Protein abundance in spinal cord microglia from healthy tdTomato reporter mice (1 to 351 of 7379)

Microglia, the resident macrophages of the central nervous system, were isolated by fluorescence-activated cell sorting from the spinal cords of tdTomato reporter mice that had not been immunized. These animals are the healthy baseline in a study that follows innate immune cells through experimental autoimmune encephalomyelitis (EAE), a mouse model of multiple sclerosis.

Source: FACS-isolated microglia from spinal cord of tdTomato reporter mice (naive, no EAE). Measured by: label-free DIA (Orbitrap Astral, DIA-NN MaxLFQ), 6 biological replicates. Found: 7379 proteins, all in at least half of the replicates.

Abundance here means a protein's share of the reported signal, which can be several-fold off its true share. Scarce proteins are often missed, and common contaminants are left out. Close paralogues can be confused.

1. H2bc3 (Histone H2B type 1-B): 95000 ppm
2. H4c1 (Histone H4): 73000 ppm
3. H3-5/H3-3a (Histone H3.3C): 46000 ppm
4. Actb (Actin, cytoplasmic 1): 40000 ppm
5. H2ax (Histone H2AX): 29000 ppm
6. Gapdh (Glyceraldehyde-3-phosphate dehydrogenase): 19000 ppm
7. H1-2 (Histone H1.2): 16000 ppm
8. Actbl2 (Beta-actin-like protein 2): 15000 ppm
9. H2ac4/H2ac6/H2ac7/… (Histone H2A type 1-B): 14000 ppm
10. H1-1 (Histone H1.1): 13000 ppm
11. Eef1a1 (Elongation factor 1-alpha 1): 10000 ppm
12. Tuba1c (Tubulin alpha-1C chain): 9100 ppm
13. Tuba4a (Tubulin alpha-4A chain): 8100 ppm
14. H1-4 (Histone H1.4): 6400 ppm
15. Hmgb1 (High mobility group protein B1): 6200 ppm
16. Ywhae (14-3-3 protein epsilon): 5500 ppm
17. Tubb5 (Tubulin beta-5 chain): 5300 ppm
18. Slc25a4 (ADP/ATP translocase 1): 5100 ppm
19. Tubb4a (Tubulin beta-4A chain): 4800 ppm
20. Hnrnpu (Heterogeneous nuclear ribonucleoprotein U): 4700 ppm
21. Ldhb (L-lactate dehydrogenase B chain): 4600 ppm
22. Tubb6 (Tubulin beta-6 chain): 4500 ppm
23. Tubb3 (Tubulin beta-3 chain): 4400 ppm
24. Ctsd (Cathepsin D): 4000 ppm
25. H1-3 (Histone H1.3): 3800 ppm
26. Macroh2a1 (Core histone macro-H2A.1): 3800 ppm
27. Pkm (Pyruvate kinase PKM): 3800 ppm
28. Slc25a5 (ADP/ATP translocase 2): 3700 ppm
29. Cotl1 (Coactosin-like protein): 3600 ppm
30. Coro1a (Coronin-1A): 3500 ppm
31. H1-0 (Histone H1.0): 3400 ppm
32. Ywhah (14-3-3 protein eta): 3200 ppm
33. Hspa8 (Heat shock cognate 71 kDa protein): 3000 ppm
34. Calr (Calreticulin): 3000 ppm
35. H1-5 (Histone H1.5): 3000 ppm
36. Hsp90ab1 (Heat shock protein HSP 90-beta): 2800 ppm
37. Rps27a (Ubiquitin-ribosomal protein eS31 fusion protein): 2800 ppm
38. Hnrnpa3 (Heterogeneous nuclear ribonucleoprotein A3): 2700 ppm
39. Atp5f1b (ATP synthase F(1) complex catalytic subunit beta, mitochondrial): 2700 ppm
40. Rab14 (Ras-related protein Rab-14): 2700 ppm
41. Eno1 (Alpha-enolase): 2600 ppm
42. Vdac2 (Non-selective voltage-gated ion channel VDAC2): 2500 ppm
43. Ckb (Creatine kinase B-type): 2500 ppm
44. Mdh1 (Malate dehydrogenase, cytoplasmic): 2400 ppm
45. Ran (GTP-binding nuclear protein Ran): 2400 ppm
46. Capza2 (F-actin-capping protein subunit alpha-2): 2300 ppm
47. Hsp90b1 (Endoplasmin): 2300 ppm
48. Pfn1 (Profilin-1): 2200 ppm
49. Fscn1 (Fascin): 2200 ppm
50. Rac2 (Ras-related C3 botulinum toxin substrate 2): 2100 ppm
51. Anp32a (Acidic leucine-rich nuclear phosphoprotein 32 family member A): 2100 ppm
52. Anxa3 (Annexin A3): 2100 ppm
53. Srsf2 (Serine/arginine-rich splicing factor 2): 2100 ppm
54. Pnp (Purine nucleoside phosphorylase): 2100 ppm
55. Lmnb1 (Lamin-B1): 2100 ppm
56. Taldo1 (Transaldolase): 2100 ppm
57. Rab1a (Ras-related protein Rab-1A): 2100 ppm
58. H2ac20/Hist2h2aa1 (Histone H2A type 2-C): 2100 ppm
59. H2az1/H2az2 (Histone H2A.Z): 2100 ppm
60. Kctd12 (BTB/POZ domain-containing protein KCTD12): 2000 ppm
61. Cap1 (Adenylyl cyclase-associated protein 1): 2000 ppm
62. Cfl1 (Cofilin-1): 2000 ppm
63. Ncl (Nucleolin): 2000 ppm
64. Atp5f1a (ATP synthase F(1) complex subunit alpha, mitochondrial): 2000 ppm
65. Hexb (Beta-hexosaminidase subunit beta): 1900 ppm
66. Gnai2 (Guanine nucleotide-binding protein G(i) subunit alpha-2): 1900 ppm
67. Srsf4 (Serine/arginine-rich splicing factor 4): 1900 ppm
68. Ywhaz (14-3-3 protein zeta/delta): 1900 ppm
69. Gdi2 (Rab GDP dissociation inhibitor beta): 1900 ppm
70. Cltc (Clathrin heavy chain 1): 1900 ppm
71. Tpm3 (Tropomyosin alpha-3 chain): 1900 ppm
72. Ldha (L-lactate dehydrogenase A chain): 1700 ppm
73. Slc25a3 (Solute carrier family 25 member 3): 1700 ppm
74. Rac1 (Ras-related C3 botulinum toxin substrate 1): 1700 ppm
75. Hspa5 (Endoplasmic reticulum chaperone BiP): 1700 ppm
76. Gnb1 (Guanine nucleotide-binding protein G(I)/G(S)/G(T) subunit beta-1): 1600 ppm
77. Eef2 (Elongation factor 2): 1600 ppm
78. Msn (Moesin): 1500 ppm
79. Hnrnpa2b1 (Heterogeneous nuclear ribonucleoproteins A2/B1): 1500 ppm
80. Vdac1 (Non-selective voltage-gated ion channel VDAC1): 1500 ppm
81. Ddx39b (Spliceosome RNA helicase Ddx39b): 1500 ppm
82. Capzb (F-actin-capping protein subunit beta): 1500 ppm
83. Srsf3 (Serine/arginine-rich splicing factor 3): 1400 ppm
84. Ctsb (Cathepsin B): 1400 ppm
85. Snrpd3 (Small nuclear ribonucleoprotein Sm D3): 1400 ppm
86. Ptma (Prothymosin alpha): 1300 ppm
87. Npm1 (Nucleophosmin): 1300 ppm
88. Lpcat2 (Lysophosphatidylcholine acyltransferase 2): 1200 ppm
89. Tubb2a (Tubulin beta-2A chain): 1200 ppm
90. Tmsb4x (Thymosin beta-4): 1200 ppm
91. Saa3 (Serum amyloid A-3 protein): 1200 ppm
92. Lgmn (Legumain): 1200 ppm
93. Canx (Calnexin): 1200 ppm
94. Acta1 (Actin, alpha skeletal muscle): 1200 ppm
95. Cdkal1 (Threonylcarbamoyladenosine tRNA methylthiotransferase): 1200 ppm
96. Abhd12 (Lysophosphatidylserine lipase ABHD12): 1200 ppm
97. Mtco2 (Cytochrome c oxidase subunit 2): 1200 ppm
98. Anxa5 (Annexin A5): 1200 ppm
99. Ptgs1 (Prostaglandin G/H synthase 1): 1100 ppm
100. Rap1a (Ras-related protein Rap-1A): 1100 ppm
101. Arpc4 (Actin-related protein 2/3 complex subunit 4): 1100 ppm
102. Ppia (Peptidyl-prolyl cis-trans isomerase A): 1100 ppm
103. Pld4 (5'-3' exonuclease PLD4): 1100 ppm
104. Anp32b (Acidic leucine-rich nuclear phosphoprotein 32 family member B): 1100 ppm
105. Arf5 (ADP-ribosylation factor 5): 1100 ppm
106. Atp1a2 (Sodium/potassium-transporting ATPase subunit alpha-2): 1100 ppm
107. Ptbp1 (Polypyrimidine tract-binding protein 1): 1100 ppm
108. Hnrnpf (Heterogeneous nuclear ribonucleoprotein F): 1100 ppm
109. Sfpq (Splicing factor, proline- and glutamine-rich): 1100 ppm
110. Srsf1 (Serine/arginine-rich splicing factor 1): 1000 ppm
111. Glud1 (Glutamate dehydrogenase 1, mitochondrial): 1000 ppm
112. Gnao1 (Guanine nucleotide-binding protein G(o) subunit alpha): 1000 ppm
113. Rps8 (Small ribosomal subunit protein eS8): 1000 ppm
114. Snrpd1 (Small nuclear ribonucleoprotein Sm D1): 990 ppm
115. Alox5ap (Arachidonate 5-lipoxygenase-activating protein): 980 ppm
116. Eif4a1 (Eukaryotic initiation factor 4A-I): 980 ppm
117. Cyrib (CYFIP-related Rac1 interactor B): 980 ppm
118. Arpc1b (Actin-related protein 2/3 complex subunit 1B): 980 ppm
119. Snrpd2 (Small nuclear ribonucleoprotein Sm D2): 970 ppm
120. Hnrnpk (Heterogeneous nuclear ribonucleoprotein K): 970 ppm
121. Wdr1 (WD repeat-containing protein 1): 960 ppm
122. Arf2 (ADP-ribosylation factor 2): 960 ppm
123. Ddx5 (Probable ATP-dependent RNA helicase DDX5): 960 ppm
124. Rps3 (Small ribosomal subunit protein uS3): 960 ppm
125. Rab7a (Ras-related protein Rab-7a): 950 ppm
126. Rab5c (Ras-related protein Rab-5C): 940 ppm
127. Eif4a3 (Eukaryotic initiation factor 4A-III): 930 ppm
128. Pgd (6-phosphogluconate dehydrogenase, decarboxylating): 930 ppm
129. Ywhab (14-3-3 protein beta/alpha): 930 ppm
130. Rab11b (Ras-related protein Rab-11B): 920 ppm
131. Ctsz (Cathepsin Z): 910 ppm
132. P2ry12 (P2Y purinoceptor 12): 910 ppm
133. Rplp0 (Large ribosomal subunit protein uL10): 910 ppm
134. Hnrnph1 (Heterogeneous nuclear ribonucleoprotein H): 900 ppm
135. Actg1 (Actin, cytoplasmic 2): 890 ppm
136. Srsf7 (Serine/arginine-rich splicing factor 7): 890 ppm
137. Snrpe (Small nuclear ribonucleoprotein E): 880 ppm
138. Snrpg (Small nuclear ribonucleoprotein G): 880 ppm
139. Cryl1 (Lambda-crystallin homolog): 880 ppm
140. Ywhag (14-3-3 protein gamma): 880 ppm
141. Arhgdia (Rho GDP-dissociation inhibitor 1): 880 ppm
142. Crybb1 (Beta-crystallin B1): 870 ppm
143. Ptms (Parathymosin): 860 ppm
144. Cdc42 (Cell division control protein 42 homolog): 850 ppm
145. Scamp2 (Secretory carrier-associated membrane protein 2): 850 ppm
146. Nono (Non-POU domain-containing octamer-binding protein): 840 ppm
147. Myh9 (Myosin-9): 840 ppm
148. Arpc2 (Actin-related protein 2/3 complex subunit 2): 830 ppm
149. Set (Protein SET): 830 ppm
150. Sub1 (Activated RNA polymerase II transcriptional coactivator p15): 820 ppm
151. Itgb2 (Integrin beta-2): 820 ppm
152. Rack1 (Small ribosomal subunit protein RACK1): 820 ppm
153. Vdac3 (Non-selective voltage-gated ion channel VDAC3): 810 ppm
154. Rps4x (Small ribosomal subunit protein eS4): 810 ppm
155. Hnrnpc (Heterogeneous nuclear ribonucleoproteins C1/C2): 810 ppm
156. Ddost (Dolichyl-diphosphooligosaccharide--protein glycosyltransferase 48 kDa subunit): 800 ppm
157. Lamp1 (Lysosome-associated membrane glycoprotein 1): 800 ppm
158. Tra2b (Transformer-2 protein homolog beta): 800 ppm
159. Hmgb2 (High mobility group protein B2): 790 ppm
160. Tubb4b (Tubulin beta-4B chain): 790 ppm
161. Hnrnpul1 (Heterogeneous nuclear ribonucleoprotein U-like protein 1): 790 ppm
162. Rpl5 (Large ribosomal subunit protein uL18): 790 ppm
163. Eno3 (Beta-enolase): 780 ppm
164. Rps11 (Small ribosomal subunit protein uS17): 760 ppm
165. Nucks1 (Nuclear ubiquitous casein and cyclin-dependent kinase substrate 1): 760 ppm
166. Itgam (Integrin alpha-M): 750 ppm
167. Asah1 (Acid ceramidase): 740 ppm
168. Snrpb (Small nuclear ribonucleoprotein-associated protein B): 740 ppm
169. Pdia3 (Protein disulfide-isomerase A3): 740 ppm
170. Rps3a (Small ribosomal subunit protein eS1): 730 ppm
171. Hnrnpul2 (Heterogeneous nuclear ribonucleoprotein U-like protein 2): 730 ppm
172. Dpysl2 (Dihydropyrimidinase-related protein 2): 730 ppm
173. Rps16 (Small ribosomal subunit protein uS9): 720 ppm
174. Psap (Prosaposin): 720 ppm
175. Serpinc1 (Antithrombin-III): 710 ppm
176. Hsp90aa1 (Heat shock protein HSP 90-alpha): 710 ppm
177. Rpl3 (Large ribosomal subunit protein uL3): 710 ppm
178. Rpl11 (Large ribosomal subunit protein uL5): 710 ppm
179. Tpp1 (Tripeptidyl-peptidase 1): 700 ppm
180. Parp1 (Poly [ADP-ribose] polymerase 1): 700 ppm
181. Psma6 (Proteasome subunit alpha type-6): 700 ppm
182. Rps2 (Small ribosomal subunit protein uS5): 690 ppm
183. Rps18 (Small ribosomal subunit protein uS13): 690 ppm
184. Hsd17b11 (Estradiol 17-beta-dehydrogenase 11): 670 ppm
185. Tuba8 (Tubulin alpha-8 chain): 670 ppm
186. Cndp2 (Cytosolic non-specific dipeptidase): 670 ppm
187. Cs (Citrate synthase, mitochondrial): 670 ppm
188. Rhoc (Rho-related GTP-binding protein RhoC): 670 ppm
189. Rpl10a (Large ribosomal subunit protein uL1): 660 ppm
190. Sumo3 (Small ubiquitin-related modifier 3): 660 ppm
191. Hnrnpa1 (Heterogeneous nuclear ribonucleoprotein A1): 650 ppm
192. Uqcrc2 (Cytochrome b-c1 complex subunit 2, mitochondrial): 650 ppm
193. Hnrnpm (Heterogeneous nuclear ribonucleoprotein M): 650 ppm
194. Hnrnpd (Heterogeneous nuclear ribonucleoprotein D0): 640 ppm
195. Ptpn6 (Tyrosine-protein phosphatase non-receptor type 6): 640 ppm
196. Ppib (Peptidyl-prolyl cis-trans isomerase B): 640 ppm
197. Epb41l2 (Band 4.1-like protein 2): 640 ppm
198. Coro1b (Coronin-1B): 640 ppm
199. Actr3 (Actin-related protein 3): 640 ppm
200. Atp1a3 (Sodium/potassium-transporting ATPase subunit alpha-3): 640 ppm
201. Rpl22 (Large ribosomal subunit protein eL22): 630 ppm
202. Rps23 (Small ribosomal subunit protein uS12): 630 ppm
203. Rpn1 (Dolichyl-diphosphooligosaccharide--protein glycosyltransferase subunit 1): 620 ppm
204. Actr2 (Actin-related protein 2): 610 ppm
205. Dhx9 (ATP-dependent RNA helicase A): 610 ppm
206. Hk2 (Hexokinase-2): 600 ppm
207. Arhgdib (Rho GDP-dissociation inhibitor 2): 600 ppm
208. Sh3bgrl3 (SH3 domain-binding glutamic acid-rich-like protein 3): 600 ppm
209. Tmed10 (Transmembrane emp24 domain-containing protein 10): 600 ppm
210. Rtn3 (Reticulon-3): 590 ppm
211. Hba (Hemoglobin subunit alpha): 590 ppm
212. Aco2 (Aconitate hydratase, mitochondrial): 590 ppm
213. Bin2 (Bridging integrator 2): 590 ppm
214. Tpi1 (Triosephosphate isomerase): 580 ppm
215. Idh2 (Isocitrate dehydrogenase [NADP], mitochondrial): 580 ppm
216. Nme1 (Nucleoside diphosphate kinase A): 580 ppm
217. Gpi (Glucose-6-phosphate isomerase): 580 ppm
218. Lcp1 (Plastin-2): 580 ppm
219. Rps15a (Small ribosomal subunit protein uS8): 580 ppm
220. Fermt3 (Fermitin family homolog 3): 580 ppm
221. Akr1b1 (Aldo-keto reductase family 1 member B1): 570 ppm
222. Tardbp (TAR DNA-binding protein 43): 570 ppm
223. Rhoa (Transforming protein RhoA): 570 ppm
224. Rab1b (Ras-related protein Rab-1B): 570 ppm
225. Vcp (Transitional endoplasmic reticulum ATPase): 560 ppm
226. Hp1bp3 (Heterochromatin protein 1-binding protein 3): 560 ppm
227. Rbbp4 (Histone-binding protein RBBP4): 550 ppm
228. Hcls1 (Hematopoietic lineage cell-specific protein): 550 ppm
229. Syncrip (Heterogeneous nuclear ribonucleoprotein Q): 550 ppm
230. Oxct1 (Succinyl-CoA:3-ketoacid coenzyme A transferase 1, mitochondrial): 550 ppm
231. Eef1g (Elongation factor 1-gamma): 550 ppm
232. C1qb (Complement C1q subcomponent subunit B): 550 ppm
233. Lmnb2 (Lamin-B2): 540 ppm
234. Rtn4 (Reticulon-4): 540 ppm
235. Hnrnpa0 (Heterogeneous nuclear ribonucleoprotein A0): 530 ppm
236. Rpl7a (Large ribosomal subunit protein eL8): 530 ppm
237. Arl8b (ADP-ribosylation factor-like protein 8B): 520 ppm
238. Atp5f1c (ATP synthase F(1) complex subunit gamma, mitochondrial): 520 ppm
239. Rpl35a (Large ribosomal subunit protein eL33): 520 ppm
240. Pon3 (Serum paraoxonase/lactonase 3): 520 ppm
241. Rps6 (Small ribosomal subunit protein eS6): 520 ppm
242. Arf1 (ADP-ribosylation factor 1): 520 ppm
243. Rcc1 (Regulator of chromosome condensation): 520 ppm
244. Rhog (Rho-related GTP-binding protein RhoG): 520 ppm
245. Sf3b3 (Splicing factor 3B subunit 3): 520 ppm
246. Ctss (Cathepsin S): 510 ppm
247. Xrn2 (5'-3' exoribonuclease 2): 510 ppm
248. Samhd1 (Deoxynucleoside triphosphate triphosphohydrolase SAMHD1): 500 ppm
249. Ssb (Lupus La protein homolog): 500 ppm
250. Tuba3a (Tubulin alpha-3 chain): 500 ppm
251. Rpl7 (Large ribosomal subunit protein uL30): 500 ppm
252. Tmpo (Lamina-associated polypeptide 2, isoforms alpha/zeta): 500 ppm
253. Cse1l (Exportin-2): 500 ppm
254. Mapk3 (Mitogen-activated protein kinase 3): 500 ppm
255. Psma5 (Proteasome subunit alpha type-5): 500 ppm
256. Picalm (Phosphatidylinositol-binding clathrin assembly protein): 500 ppm
257. Thrap3 (Thyroid hormone receptor-associated protein 3): 490 ppm
258. Rpl6 (Large ribosomal subunit protein eL6): 490 ppm
259. Anp32e (Acidic leucine-rich nuclear phosphoprotein 32 family member E): 490 ppm
260. Cyfip1 (Cytoplasmic FMR1-interacting protein 1): 490 ppm
261. Ppt1 (Palmitoyl-protein thioesterase 1): 490 ppm
262. Pcbp1 (Poly(rC)-binding protein 1): 480 ppm
263. Calm1/Calm2/Calm3 (Calmodulin-1): 480 ppm
264. Atp5pb (ATP synthase peripheral stalk subunit b, mitochondrial): 480 ppm
265. Slc25a11 (Mitochondrial 2-oxoglutarate/malate carrier protein): 480 ppm
266. Prpf19 (Pre-mRNA-processing factor 19): 480 ppm
267. Sting1 (Stimulator of interferon genes protein): 480 ppm
268. Epdr1 (Mammalian ependymin-related protein 1): 470 ppm
269. Prdx1 (Peroxiredoxin-1): 470 ppm
270. Rcc2 (Protein RCC2): 470 ppm
271. Uba1 (Ubiquitin-like modifier-activating enzyme 1): 470 ppm
272. Fbl (rRNA 2'-O-methyltransferase fibrillarin): 470 ppm
273. Plek (Pleckstrin): 470 ppm
274. Psma1 (Proteasome subunit alpha type-1): 470 ppm
275. Rgs10 (Regulator of G-protein signaling 10): 470 ppm
276. Tkt (Transketolase): 470 ppm
277. Psma7 (Proteasome subunit alpha type-7): 470 ppm
278. Rpl18a (Large ribosomal subunit protein eL20): 460 ppm
279. Srsf5 (Serine/arginine-rich splicing factor 5): 460 ppm
280. Rpl26 (Large ribosomal subunit protein uL24): 460 ppm
281. Cyb5r3 (NADH-cytochrome b5 reductase 3): 460 ppm
282. H2bc21 (Histone H2B type 2-E): 450 ppm
283. Rpl27a (Large ribosomal subunit protein uL15): 450 ppm
284. Rpl14 (Large ribosomal subunit protein eL14): 450 ppm
285. Stx7 (Syntaxin-7): 450 ppm
286. Rpl24 (Large ribosomal subunit protein eL24): 450 ppm
287. Psmb8 (Proteasome subunit beta type-8): 450 ppm
288. Numa1 (Nuclear mitotic apparatus protein 1): 450 ppm
289. Hadha (Trifunctional enzyme subunit alpha, mitochondrial): 450 ppm
290. Dek (Protein DEK): 440 ppm
291. Sgpl1 (Sphingosine-1-phosphate lyase 1): 440 ppm
292. Pitpna (Phosphatidylinositol transfer protein alpha isoform): 440 ppm
293. Uqcrc1 (Cytochrome b-c1 complex subunit 1, mitochondrial): 440 ppm
294. Kpnb1 (Importin subunit beta-1): 440 ppm
295. P01864 (Ig gamma-2A chain C region secreted form): 430 ppm
296. Prdx2 (Peroxiredoxin-2): 430 ppm
297. Cd68 (Macrosialin): 430 ppm
298. Prdx5 (Peroxiredoxin-5, mitochondrial): 430 ppm
299. Sdad1 (Protein SDA1 homolog): 430 ppm
300. Psma3 (Proteasome subunit alpha type-3): 430 ppm
301. Sdha (Succinate dehydrogenase [ubiquinone] flavoprotein subunit, mitochondrial): 430 ppm
302. Snrnp70 (U1 small nuclear ribonucleoprotein 70 kDa): 420 ppm
303. Nop56 (Nucleolar protein 56): 420 ppm
304. Ahcy (Adenosylhomocysteinase): 420 ppm
305. Rpl27 (Large ribosomal subunit protein eL27): 420 ppm
306. Hadhb (Trifunctional enzyme subunit beta, mitochondrial): 410 ppm
307. Hspa4 (Heat shock 70 kDa protein 4): 410 ppm
308. Gnb2 (Guanine nucleotide-binding protein G(I)/G(S)/G(T) subunit beta-2): 410 ppm
309. M6pr (Cation-dependent mannose-6-phosphate receptor): 410 ppm
310. Pcbp2 (Poly(rC)-binding protein 2): 410 ppm
311. Hsd17b4 (Peroxisomal multifunctional enzyme type 2): 410 ppm
312. Elavl1 (ELAV-like protein 1): 410 ppm
313. Pgk1 (Phosphoglycerate kinase 1): 410 ppm
314. Psmb1 (Proteasome subunit beta type-1): 410 ppm
315. Dkc1 (H/ACA ribonucleoprotein complex subunit DKC1): 410 ppm
316. Lyn (Tyrosine-protein kinase Lyn): 400 ppm
317. Lbr (Delta(14)-sterol reductase LBR): 400 ppm
318. Rps26 (Small ribosomal subunit protein eS26): 400 ppm
319. Mtdh (Protein LYRIC): 400 ppm
320. Rpl15 (Large ribosomal subunit protein eL15): 400 ppm
321. Cpq (Carboxypeptidase Q): 400 ppm
322. Rbbp7 (Histone-binding protein RBBP7): 400 ppm
323. Vwa5a (von Willebrand factor A domain-containing protein 5A): 400 ppm
324. Raly (RNA-binding protein Raly): 400 ppm
325. Aldoa (Fructose-bisphosphate aldolase A): 400 ppm
326. Twf2 (Twinfilin-2): 390 ppm
327. Echs1 (Enoyl-CoA hydratase, mitochondrial): 390 ppm
328. Rps6ka1 (Ribosomal protein S6 kinase alpha-1): 390 ppm
329. Rps7 (Small ribosomal subunit protein eS7): 390 ppm
330. Atp1b2 (Sodium/potassium-transporting ATPase subunit beta-2): 390 ppm
331. Psmb4 (Proteasome subunit beta type-4): 390 ppm
332. Srsf6 (Serine/arginine-rich splicing factor 6): 390 ppm
333. Hbb-b1 (Hemoglobin subunit beta-1): 390 ppm
334. Tln1 (Talin-1): 390 ppm
335. Gnb4 (Guanine nucleotide-binding protein subunit beta-4): 380 ppm
336. Snd1 (Staphylococcal nuclease domain-containing protein 1): 380 ppm
337. Sqor (Sulfide:quinone oxidoreductase, mitochondrial): 380 ppm
338. Pgam1 (Phosphoglycerate mutase 1): 380 ppm
339. Api5 (Apoptosis inhibitor 5): 380 ppm
340. Apex1 (DNA repair nuclease/redox regulator APEX1): 380 ppm
341. Arsb (Arylsulfatase B): 370 ppm
342. Adh5 (Alcohol dehydrogenase class-3): 370 ppm
343. Rpl4 (Large ribosomal subunit protein uL4): 370 ppm
344. Rpl21 (Large ribosomal subunit protein eL21): 370 ppm
345. Rps5 (Small ribosomal subunit protein uS7): 370 ppm
346. Tecr (Very-long-chain enoyl-CoA reductase): 370 ppm
347. Tmem119 (Transmembrane protein 119): 370 ppm
348. Tubb2b (Tubulin beta-2B chain): 370 ppm
349. Hprt1 (Hypoxanthine-guanine phosphoribosyltransferase): 370 ppm
350. Reep5 (Receptor expression-enhancing protein 5): 370 ppm
351. F13a1 (Coagulation factor XIII A chain): 370 ppm

Histones, actin, tubulins and glycolytic enzymes such as Gapdh, Pkm and Eno1 lead the list, which is typical of small pellets of sorted cells. Lysosomal cathepsin D and the leukocyte actin regulators coronin-1A and coactosin-like protein are also near the top.